Homo sapiens PARP8 – Protein mono-ADP-ribosyltransferase PARP8 [Q8N3A8]

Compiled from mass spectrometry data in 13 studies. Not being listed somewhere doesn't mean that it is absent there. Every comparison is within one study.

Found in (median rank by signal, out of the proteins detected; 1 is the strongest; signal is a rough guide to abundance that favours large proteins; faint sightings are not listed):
- vertebra bone marrow — no. 300 of 5400 (1 study)
- pelvis bone marrow — no. 500 of 5500 (1 study)
- IMR-32 cells — no. 1900 of 3200 (1 study)
- germinal vesicle oocytes — no. 4100 of 6000 (1 study)
- LS180 cells — no. 5700 of 11000 (1 study)
- THP-1 macrophages — no. 4800 of 7100 (1 study)
- THP-1 macrophages (Homo sapiens with Vaccinia virus) — no. 5000 of 7200 (1 study)
- OCI-Ly1 cells — no. 5400 of 7900 (1 study)

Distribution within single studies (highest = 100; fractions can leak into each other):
- TALL-104 cells 100, Kasumi-10 cells 97, CCRF-CEM cells 67, COG-LL-332h cells 57, down to RPMI-8402 cells 23

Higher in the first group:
- primary B cells isolated from human peripheral blood and cultured; EBV infection (2 days) vs uninfected: 1.5× (n=3)
- primary B cells isolated from human peripheral blood and cultured; EBV infection (7 days) vs uninfected: 1.7× (n=3)
- human MM.1S multiple myeloma cells; YKL-06-102 (24 h) vs DMSO: 1.4× (n=2)
- human RC-K8 lymphoma cell clones; ZNF217 knockout vs wild type: 1.6× (n=4)
- PMA-differentiated human THP-1 macrophages; heat-inactivated MVA (12 h) vs mock-infected (12 h): 1.4× (n=2)

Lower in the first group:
- H9 human embryonic stem cells differentiating into induced neurons by NGN2 induction; day 1 vs day 0 of neuronal differentiation: 2× (n=2)
- H9 human embryonic stem cells differentiating into induced neurons by NGN2 induction; day 2 vs day 0 of neuronal differentiation: 3.9× (n=2)
- H9 human embryonic stem cells differentiating into induced neurons by NGN2 induction; day 4 vs day 0 of neuronal differentiation: 4.9× (n=2)
- H9 human embryonic stem cells differentiating into induced neurons by NGN2 induction; day 6 vs day 0 of neuronal differentiation: 4.7× (n=2); this study has 3 more such comparisons
- human SEM B-cell acute lymphoblastic leukemia cells carrying an auxin-inducible degron on CTCF; CTCF degradation by IAA (24 h) vs untreated: 1.3× (n=3)

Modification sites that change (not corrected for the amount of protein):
- S165 phosphorylation (F5H3X8): human RPE-1 retinal pigment epithelial cells; DYRK1A(WT)-SFB overexpression vs parental: 1.4× lower (n=4)